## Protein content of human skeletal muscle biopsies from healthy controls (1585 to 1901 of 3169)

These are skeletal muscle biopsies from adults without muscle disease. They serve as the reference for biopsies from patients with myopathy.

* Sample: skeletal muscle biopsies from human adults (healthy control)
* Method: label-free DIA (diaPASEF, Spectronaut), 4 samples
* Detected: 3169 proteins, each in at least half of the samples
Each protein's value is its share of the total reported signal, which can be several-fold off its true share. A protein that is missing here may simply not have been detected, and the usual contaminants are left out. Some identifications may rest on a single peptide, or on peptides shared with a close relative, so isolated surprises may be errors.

rank	gene name	protein id	protein name	amount (ppm)
1585	C4orf54	D6RIA3	Uncharacterized protein C4orf54	15
1586	UTRN	P46939	Utrophin	15
1587	PTMS	P20962	Parathymosin	15
1588	PABPC1	P11940	Polyadenylate-binding protein 1	15
1589	VBP1	P61758	Prefoldin subunit 3	15
1590	CLPP	Q16740	ATP-dependent Clp protease proteolytic subunit, mitochondrial	15
1591	CAV3	P56539	Caveolin-3	15
1592	RPA2	P15927	Replication protein A 32 kDa subunit	15
1593	LRRC2	Q9BYS8	Leucine-rich repeat-containing protein 2	15
1594	ARL3	P36405	ADP-ribosylation factor-like protein 3	15
1595	DDAH2	O95865	Putative hydrolase DDAH2	15
1596	PNPT1	Q8TCS8	Polyribonucleotide nucleotidyltransferase 1, mitochondrial	15
1597	CRK	P46108	Adapter molecule crk	15
1598	ACAA1	P09110	3-ketoacyl-CoA thiolase, peroxisomal	15
1599	HEBP1	Q9NRV9	Heme-binding protein 1	15
1600	MAP1B	P46821	Microtubule-associated protein 1B	15
1601	ACTR1B	P42025	Beta-centractin	15
1602	NDUFB11	Q9NX14	NADH dehydrogenase [ubiquinone] 1 beta subcomplex subunit 11, mitochondrial	15
1603	ELOB	Q15370	Elongin-B	15
1604	MCCC2	Q9HCC0	Methylcrotonoyl-CoA carboxylase beta chain, mitochondrial	15
1605	AIMP2	Q13155	Aminoacyl tRNA synthase complex-interacting multifunctional protein 2	15
1606	DEPTOR	Q8TB45	DEP domain-containing mTOR-interacting protein	15
1607	ATP6V1G1	O75348	V-type proton ATPase subunit G 1	15
1608	MYH7B	A7E2Y1	Myosin-7B	15
1609	CTNNA1	P35221	Catenin alpha-1	15
1610	PDCD6	O75340	Programmed cell death protein 6	15
1611	MT-ND5	P03915	NADH-ubiquinone oxidoreductase chain 5	15
1612	PRKAG1	P54619	5'-AMP-activated protein kinase subunit gamma-1	15
1613	LAMTOR1	Q6IAA8	Ragulator complex protein LAMTOR1	15
1614	DDX19A	Q9NUU7	ATP-dependent RNA helicase DDX19A	15
1615	TOM1L2	Q6ZVM7	TOM1-like protein 2	15
1616	RAB14	P61106	Ras-related protein Rab-14	15
1617	D2HGDH	Q8N465	D-2-hydroxyglutarate dehydrogenase, mitochondrial	15
1618	GLIPR2	Q9H4G4	Golgi-associated plant pathogenesis-related protein 1	15
1619	TKFC	Q3LXA3	Triokinase/FMN cyclase	15
1620	C1QC	P02747	Complement C1q subcomponent subunit C	15
1621	CCDC124	Q96CT7	Coiled-coil domain-containing protein 124	15
1622	CDK5RAP3	Q96JB5	CDK5 regulatory subunit-associated protein 3	14
1623	RPS21	P63220	Small ribosomal subunit protein eS21	14
1624	PFDN4	Q9NQP4	Prefoldin subunit 4	14
1625	ATAD1	Q8NBU5	Outer mitochondrial transmembrane helix translocase	14
1626	SERPINF2	P08697	Alpha-2-antiplasmin	14
1627	SUGT1	Q9Y2Z0	Protein SGT1 homolog	14
1628	LYRM7	Q5U5X0	Complex III assembly factor LYRM7	14
1629	CHP1	Q99653	Calcineurin B homologous protein 1	14
1630	SNRPD3	P62318	Small nuclear ribonucleoprotein Sm D3	14
1631	IGKV1D-33	A0A2Q2TTZ9	Immunoglobulin kappa variable 1-33	14
1632	CALHM4	Q5JW98	Calcium homeostasis modulator protein 4	14
1633	NUBP2	Q9Y5Y2	Cytosolic Fe-S cluster assembly factor NUBP2	14
1634	SERPINB9	P50453	Serpin B9	14
1635	PSAP	P07602	Prosaposin	14
1636	DNAJA3	Q96EY1	DnaJ homolog subfamily A member 3, mitochondrial	14
1637	COPS6	Q7L5N1	COP9 signalosome complex subunit 6	14
1638	CLUH	O75153	Clustered mitochondria protein homolog	14
1639	PCYT2	Q99447	Ethanolamine-phosphate cytidylyltransferase	14
1640	SSR4	P51571	Translocon-associated protein subunit delta	14
1641	CNP	P09543	2',3'-cyclic-nucleotide 3'-phosphodiesterase	14
1642	PLIN5	Q00G26	Perilipin-5	14
1643	EIF3D	O15371	Eukaryotic translation initiation factor 3 subunit D	14
1644	DNAJC11	Q9NVH1	DnaJ homolog subfamily C member 11	14
1645	SF3B2	Q13435	Splicing factor 3B subunit 2	14
1646	HOOK3	Q86VS8	Protein Hook homolog 3	14
1647	UBAP2L	Q14157	Ubiquitin-associated protein 2-like	14
1648	RIDA	P52758	2-iminobutanoate/2-iminopropanoate deaminase	14
1649	HMOX2	P30519	Heme oxygenase 2	14
1650	UFM1	P61960	Ubiquitin-fold modifier 1	14
1651	RRAD	P55042	GTP-binding protein RAD	14
1652	SNRPE	P62304	Small nuclear ribonucleoprotein E	14
1653	MEMO1	Q9Y316	Protein MEMO1	14
1654	HECTD1	Q9ULT8	E3 ubiquitin-protein ligase HECTD1	14
1655	STAT5B	P51692	Signal transducer and activator of transcription 5B	14
1656	ADD3	Q9UEY8	Gamma-adducin	14
1657	RPL13A	P40429	Large ribosomal subunit protein uL13	14
1658	ATL2	Q8NHH9	Atlastin-2	14
1659	EPM2A	O95278	Laforin	14
1660	HNRNPH2	P55795	Heterogeneous nuclear ribonucleoprotein H2	14
1661	NDUFV3	P56181	NADH dehydrogenase [ubiquinone] flavoprotein 3, mitochondrial	14
1662	SERPINA6	P08185	Corticosteroid-binding globulin	14
1663	MAP1LC3B2/MAP1LC3B	A6NCE7	Microtubule-associated protein 1 light chain 3 beta 2	14
1664	COPB1	P53618	Coatomer subunit beta	14
1665	MSRB3	F5H199	Peptide-methionine (R)-S-oxide reductase	14
1666	FUNDC2	Q9BWH2	FUN14 domain-containing protein 2	14
1667	APOL2	J3KQL8	Apolipoprotein L2	14
1668	HNRNPF	P52597	Heterogeneous nuclear ribonucleoprotein F	14
1669	GIMAP4	Q9NUV9	GTPase IMAP family member 4	14
1670	THBS1	P07996	Thrombospondin-1	14
1671	UBE2D1/UBE2D4	P51668	Ubiquitin-conjugating enzyme E2 D1	14
1672	AP2A2	O94973	AP-2 complex subunit alpha-2	14
1673	PARVA	Q9NVD7	Alpha-parvin	14
1674	SCRN2	Q96FV2	Secernin-2	14
1675	S100A16	Q96FQ6	Protein S100-A16	14
1676	ADD1	P35611	Alpha-adducin	14
1677	EDF1	O60869	Endothelial differentiation-related factor 1	13
1678	PIN4	Q9Y237	Peptidyl-prolyl cis-trans isomerase NIMA-interacting 4	13
1679	NOS1	P29475	Nitric oxide synthase 1	13
1680	UBE3C	Q15386	Ubiquitin-protein ligase E3C	13
1681	DDRGK1	Q96HY6	DDRGK domain-containing protein 1	13
1682	UBR3	Q6ZT12	E3 ubiquitin-protein ligase UBR3	13
1683	MSI2	Q96DH6	RNA-binding protein Musashi homolog 2	13
1684	RBP4	P02753	Retinol-binding protein 4	13
1685	AARSD1	Q9BTE6	Alanyl-tRNA editing protein Aarsd1	13
1686	API5	Q9BZZ5	Apoptosis inhibitor 5	13
1687	VAMP2	P63027	Vesicle-associated membrane protein 2	13
1688	TMED5	Q9Y3A6	Transmembrane emp24 domain-containing protein 5	13
1689	TFRC	P02786	Transferrin receptor protein 1	13
1690	PRUNE1	Q86TP1	Exopolyphosphatase PRUNE1	13
1691	PPID	Q08752	Peptidyl-prolyl cis-trans isomerase D	13
1692	NEDD8	Q15843	Ubiquitin-like protein NEDD8	13
1693	SPCS2	Q15005	Signal peptidase complex subunit 2	13
1694	CCDC185	Q8N715	Coiled-coil domain-containing protein 185	13
1695	EIF6	P56537	Eukaryotic translation initiation factor 6	13
1696	CPVL	Q9H3G5	Probable serine carboxypeptidase CPVL	13
1697	NCALD	P61601	Neurocalcin-delta	13
1698	FAHD2A	Q96GK7	Oxaloacetate tautomerase FAHD2A, mitochondrial	13
1699	PTGR1	Q14914	Prostaglandin reductase 1	13
1700	MAT2A	P31153	S-adenosylmethionine synthase isoform type-2	13
1701	ETF1	P62495	Eukaryotic peptide chain release factor subunit 1	13
1702	IVD	P26440	Isovaleryl-CoA dehydrogenase, mitochondrial	13
1703	RPL29	P47914	Large ribosomal subunit protein eL29	13
1704	VPS36	Q86VN1	Vacuolar protein-sorting-associated protein 36	13
1705	SNRPA1	P09661	U2 small nuclear ribonucleoprotein A'	13
1706	RANBP1	P43487	Ran-specific GTPase-activating protein	13
1707	ATOX1	O00244	Copper transport protein ATOX1	13
1708	NAE1	Q13564	NEDD8-activating enzyme E1 regulatory subunit	13
1709	COA3	Q9Y2R0	Cytochrome c oxidase assembly factor 3 homolog, mitochondrial	13
1710	AGRN	O00468	Agrin	13
1711	GSTM1	P09488	Glutathione S-transferase Mu 1	13
1712	CTSC	P53634	Dipeptidyl peptidase 1	13
1713	FITM1	A5D6W6	Fat storage-inducing transmembrane protein 1	13
1714	SKIC8	Q9GZS3	Superkiller complex protein 8	13
1715	CD14	P08571	Monocyte differentiation antigen CD14	13
1716	STT3B	Q8TCJ2	Dolichyl-diphosphooligosaccharide--protein glycosyltransferase subunit STT3B	13
1717	EML2	O95834	Echinoderm microtubule-associated protein-like 2	12
1718	PRMT1	Q99873	Protein arginine N-methyltransferase 1	12
1719	G3BP2	Q9UN86	Ras GTPase-activating protein-binding protein 2	12
1720	ABCF2	Q9UG63	ATP-binding cassette sub-family F member 2	12
1721	PACSIN2	Q9UNF0	Protein kinase C and casein kinase substrate in neurons protein 2	12
1722	PFKL	P17858	ATP-dependent 6-phosphofructokinase, liver type	12
1723	NIPSNAP3A	Q9UFN0	Protein NipSnap homolog 3A	12
1724	SLC1A4	P43007	Neutral amino acid transporter A	12
1725	LYPLA2	O95372	Acyl-protein thioesterase 2	12
1726	TOMM22	Q9NS69	Mitochondrial import receptor subunit TOM22 homolog	12
1727	TIMM9	Q9Y5J7	Mitochondrial import inner membrane translocase subunit Tim9	12
1728	ACAD8	Q9UKU7	Isobutyryl-CoA dehydrogenase, mitochondrial	12
1729	TMLHE	Q9NVH6	Trimethyllysine dioxygenase, mitochondrial	12
1730	MMRN2	Q9H8L6	Multimerin-2	12
1731	KPNA1	P52294	Importin subunit alpha-5	12
1732	MT-ATP8	P03928	ATP synthase F(0) complex subunit 8	12
1733	SUOX	P51687	Sulfite oxidase, mitochondrial	12
1734	TSG101	Q99816	Tumor susceptibility gene 101 protein	12
1735	ADIPOQ	Q15848	Adiponectin	12
1736	MARCKS	P29966	Myristoylated alanine-rich C-kinase substrate	12
1737	BROX	Q5VW32	BRO1 domain-containing protein BROX	12
1738	NDRG1	Q92597	Protein NDRG1	12
1739	GSPT1	P15170	Eukaryotic peptide chain release factor GTP-binding subunit ERF3A	12
1740	NUDT16	Q96DE0	U8 snoRNA-decapping enzyme	12
1741	IGLV1-47	P01700	Immunoglobulin lambda variable 1-47	12
1742	NDUFA3	O95167	NADH dehydrogenase [ubiquinone] 1 alpha subcomplex subunit 3	12
1743	PON1	P27169	Serum paraoxonase/arylesterase 1	12
1744	KLHL31	Q9H511	Kelch-like protein 31	12
1745	PERM1	Q5SV97	PGC-1 and ERR-induced regulator in muscle protein 1	12
1746	DNAJB6	O75190	DnaJ homolog subfamily B member 6	12
1747	PGM2	Q96G03	Phosphopentomutase	12
1748	MAP2K4	P45985	Dual specificity mitogen-activated protein kinase kinase 4	12
1749	VWA1	Q6PCB0	von Willebrand factor A domain-containing protein 1	12
1750	ARHGAP17	Q68EM7	Rho GTPase-activating protein 17	12
1751	DCUN1D1	Q96GG9	DCN1-like protein 1	12
1752	BTF3L4	Q96K17	Transcription factor BTF3 homolog 4	12
1753	NLN	Q9BYT8	Neurolysin, mitochondrial	12
1754	SUN1	O94901	SUN domain-containing protein 1	12
1755	TBC1D4	O60343	TBC1 domain family member 4	12
1756	ERH	P84090	Enhancer of rudimentary homolog	12
1757	FABP5	Q01469	Fatty acid-binding protein 5	12
1758	MRPS34	P82930	Small ribosomal subunit protein mS34	12
1759	CNIH4	Q9P003	Protein cornichon homolog 4	12
1760	AP2A1	O95782	AP-2 complex subunit alpha-1	12
1761	RPS27L	Q71UM5	Ribosomal protein eS27-like	12
1762	BUB3	O43684	Mitotic checkpoint protein BUB3	12
1763	SERPINA4	P29622	Kallistatin	12
1764	C11orf54	Q9H0W9	Ester hydrolase C11orf54	12
1765	PGAM5	Q96HS1	Serine/threonine-protein phosphatase PGAM5, mitochondrial	12
1766	DAZAP1	Q96EP5	DAZ-associated protein 1	12
1767	IGKV3D-20	A0A0C4DH25	Immunoglobulin kappa variable 3D-20	12
1768	ARF4	P18085	ADP-ribosylation factor 4	12
1769	AKR1C3	P42330	Aldo-keto reductase family 1 member C3	12
1770	LSM14B	Q9BX40	Protein LSM14 homolog B	12
1771	MAPKAPK2	P49137	MAP kinase-activated protein kinase 2	12
1772	ACSF2	Q96CM8	Medium-chain acyl-CoA ligase ACSF2, mitochondrial	12
1773	HDGFL2	Q7Z4V5	Hepatoma-derived growth factor-related protein 2	12
1774	FSCN1	Q16658	Fascin	12
1775	PRPSAP2	O60256	Phosphoribosyl pyrophosphate synthase-associated protein 2	12
1776	IRGQ	Q8WZA9	Immunity-related GTPase family Q protein	11
1777	C1S	P09871	Complement C1s subcomponent	11
1778	GABARAPL2	P60520	Gamma-aminobutyric acid receptor-associated protein-like 2	11
1779	MTDH	Q86UE4	Protein LYRIC	11
1780	USP47	Q96K76	Ubiquitin carboxyl-terminal hydrolase 47	11
1781	GFM1	Q96RP9	Elongation factor G, mitochondrial	11
1782	CARS1	P49589	Cysteine--tRNA ligase, cytoplasmic	11
1783	ARCN1	P48444	Coatomer subunit delta	11
1784	LEMD2	Q8NC56	LEM domain-containing protein 2	11
1785	ACSS2	Q9NR19	Acetyl-coenzyme A synthetase, cytoplasmic	11
1786	UBE2D2	P62837	Ubiquitin-conjugating enzyme E2 D2	11
1787	RALA	P11233	Ras-related protein Ral-A	11
1788	F2	P00734	Prothrombin	11
1789	STX7	O15400	Syntaxin-7	11
1790	MME	P08473	Neprilysin	11
1791	VPS25	Q9BRG1	Vacuolar protein-sorting-associated protein 25	11
1792	TMEM205	Q6UW68	Transmembrane protein 205	11
1793	NCLN	Q969V3	BOS complex subunit NCLN	11
1794	NCAM1	P13591	Neural cell adhesion molecule 1	11
1795	SEPTIN8	Q92599	Septin-8	11
1796	APOC1	P02654	Apolipoprotein C-I	11
1797	CORO1B	Q9BR76	Coronin-1B	11
1798	AP2B1	P63010	AP-2 complex subunit beta	11
1799	ARMC1	Q9NVT9	Armadillo repeat-containing protein 1	11
1800	PIP4K2B	P78356	Phosphatidylinositol 5-phosphate 4-kinase type-2 beta	11
1801	GLUL	P15104	Glutamine synthetase	11
1802	THEM6	Q8WUY1	Protein THEM6	11
1803	DPP7	Q9UHL4	Dipeptidyl peptidase 2	11
1804	HTRA1	Q92743	Serine protease HTRA1	11
1805	ERP44	Q9BS26	Endoplasmic reticulum resident protein 44	11
1806	NAPRT	Q6XQN6	Nicotinate phosphoribosyltransferase	11
1807	ATP8A1	Q9Y2Q0	Phospholipid-transporting ATPase IA	11
1808	MYOF	Q9NZM1	Myoferlin	11
1809	MFN2	O95140	Mitofusin-2	11
1810	C11orf68	Q9H3H3	UPF0696 protein C11orf68	11
1811	U2AF2	P26368	Splicing factor U2AF 65 kDa subunit	11
1812	MYLK	Q15746	Myosin light chain kinase, smooth muscle	11
1813	ATP6V1H	Q9UI12	V-type proton ATPase subunit H	11
1814	NNMT	P40261	Nicotinamide N-methyltransferase	11
1815	LYPLAL1	Q5VWZ2	Lysophospholipase-like protein 1	11
1816	TRMT10C	Q7L0Y3	tRNA methyltransferase 10 homolog C	11
1817	SLC35A4	L0R6Q1	SLC35A4 upstream open reading frame protein	11
1818	PITPNA	Q00169	Phosphatidylinositol transfer protein alpha isoform	11
1819	CFD	P00746	Complement factor D	11
1820	EEF2K	O00418	Eukaryotic elongation factor 2 kinase	11
1821	COX6B1	P14854	Cytochrome c oxidase subunit 6B1	11
1822	TMX3	Q96JJ7	Protein disulfide-isomerase TMX3	11
1823	C4BPA	P04003	C4b-binding protein alpha chain	11
1824	STXBP3	O00186	Syntaxin-binding protein 3	11
1825	ALDH1A2	O94788	Retinal dehydrogenase 2	11
1826	PFDN2	Q9UHV9	Prefoldin subunit 2	11
1827	RPL32	P62910	Large ribosomal subunit protein eL32	11
1828	TMX2	Q9Y320	Thioredoxin-related transmembrane protein 2	11
1829	TRAPPC3	O43617	Trafficking protein particle complex subunit 3	11
1830	LAMTOR5	O43504	Ragulator complex protein LAMTOR5	11
1831	TMX1	Q9H3N1	Thioredoxin-related transmembrane protein 1	11
1832	NIBAN2	Q96TA1	Protein Niban 2	11
1833	PSPC1	Q8WXF1	Paraspeckle component 1	11
1834	TUBA1A	Q71U36	Tubulin alpha-1A chain	11
1835	SRSF2	Q01130	Serine/arginine-rich splicing factor 2	10
1836	CCDC47	Q96A33	PAT complex subunit CCDC47	10
1837	SKIC3	Q6PGP7	Superkiller complex protein 3	10
1838	HOMER2	Q9NSB8	Homer protein homolog 2	10
1839	MRPL39	Q9NYK5	Large ribosomal subunit protein mL39	10
1840	MICOS13	Q5XKP0	MICOS complex subunit MIC13	10
1841	ABHD16A	O95870	Phosphatidylserine lipase ABHD16A	10
1842	GLS	O94925	Glutaminase kidney isoform, mitochondrial	10
1843	COL5A1	P20908	Collagen alpha-1(V) chain	10
1844	ALPK3	Q96L96	Alpha-protein kinase 3	10
1845	FDPS	P14324	Farnesyl pyrophosphate synthase	10
1846	ETHE1	O95571	Persulfide dioxygenase ETHE1, mitochondrial	10
1847	COASY	Q13057	Bifunctional coenzyme A synthase	10
1848	CC2D1A	Q6P1N0	Coiled-coil and C2 domain-containing protein 1A	10
1849	USP24	Q9UPU5	Ubiquitin carboxyl-terminal hydrolase 24	10
1850	AGO2	Q9UKV8	Protein argonaute-2	10
1851	BPNT1	O95861	3'(2'),5'-bisphosphate nucleotidase 1	10
1852	SH3BGRL3	Q9H299	SH3 domain-binding glutamic acid-rich-like protein 3	10
1853	ROCK2	O75116	Rho-associated protein kinase 2	10
1854	VAMP5	O95183	Vesicle-associated membrane protein 5	10
1855	AP2S1	P53680	AP-2 complex subunit sigma	10
1856	UBE2H	P62256	Ubiquitin-conjugating enzyme E2 H	10
1857	CAPRIN1	Q14444	Caprin-1	10
1858	DRG1	Q9Y295	Developmentally-regulated GTP-binding protein 1	10
1859	RASIP1	Q5U651	Ras-interacting protein 1	10
1860	CDNF	Q49AH0	Cerebral dopamine neurotrophic factor	10
1861	GRSF1	Q12849	G-rich sequence factor 1	10
1862	ABHD11	Q8NFV4	sn-1-specific diacylglycerol lipase ABHD11	10
1863	NUP93	Q8N1F7	Nuclear pore complex protein Nup93	10
1864	PMVK	Q15126	Phosphomevalonate kinase	10
1865	CYFIP1	Q7L576	Cytoplasmic FMR1-interacting protein 1	10
1866	PDPR	Q8NCN5	Pyruvate dehydrogenase phosphatase regulatory subunit, mitochondrial	9.9
1867	TMEM14C	Q9P0S9	Transmembrane protein 14C	9.9
1868	RPS15	P62841	Small ribosomal subunit protein uS19	9.9
1869	SLC27A4	Q6P1M0	Long-chain fatty acid transport protein 4	9.9
1870	DYNC1I2	Q13409	Cytoplasmic dynein 1 intermediate chain 2	9.9
1871	TOR1AIP1	Q5JTV8	Torsin-1A-interacting protein 1	9.8
1872	MRPL58	Q14197	Large ribosomal subunit protein mL62	9.8
1873	POLDIP2	Q9Y2S7	Polymerase delta-interacting protein 2	9.8
1874	HOMER3	Q9NSC5	Homer protein homolog 3	9.8
1875	SARNP	P82979	SAP domain-containing ribonucleoprotein	9.8
1876	CCAR2	Q8N163	Cell cycle and apoptosis regulator protein 2	9.8
1877	MFGE8	Q08431	Lactadherin	9.8
1878	OLFML1	Q6UWY5	Olfactomedin-like protein 1	9.7
1879	TMEM11	P17152	Transmembrane protein 11, mitochondrial	9.7
1880	TNNT2	P45379	Troponin T, cardiac muscle	9.7
1881	TUBB2A	Q13885	Tubulin beta-2A chain	9.7
1882	CTNNB1	P35222	Catenin beta-1	9.7
1883	ATP6V0D1	P61421	V-type proton ATPase subunit d 1	9.7
1884	ISCA2	Q86U28	Iron-sulfur cluster assembly 2 homolog, mitochondrial	9.7
1885	LDHD	Q86WU2	Probable D-lactate dehydrogenase, mitochondrial	9.6
1886	TSNAX	Q99598	Translin-associated protein X	9.6
1887	MYDGF	Q969H8	Myeloid-derived growth factor	9.6
1888	P4HA1	P13674	Prolyl 4-hydroxylase subunit alpha-1	9.6
1889	CACNG1	Q06432	Voltage-dependent calcium channel gamma-1 subunit	9.6
1890	UQCC2	Q9BRT2	Ubiquinol-cytochrome c reductase complex assembly factor 2	9.6
1891	DERL1	Q9BUN8	Derlin-1	9.6
1892	MAPKAPK3	Q16644	MAP kinase-activated protein kinase 3	9.6
1893	FSD2	A1L4K1	Fibronectin type III and SPRY domain-containing protein 2	9.5
1894	CST3	P01034	Cystatin-C	9.5
1895	SNAP29	O95721	Synaptosomal-associated protein 29	9.5
1896	SF3A1	Q15459	Splicing factor 3A subunit 1	9.5
1897	AP2M1	Q96CW1	AP-2 complex subunit mu	9.5
1898	SORBS3	O60504	Vinexin	9.5
1899	VPS28	Q9UK41	Vacuolar protein sorting-associated protein 28 homolog	9.5
1900	STK24	Q9Y6E0	Serine/threonine-protein kinase 24	9.5
1901	VTA1	Q9NP79	Vacuolar protein sorting-associated protein VTA1 homolog	9.5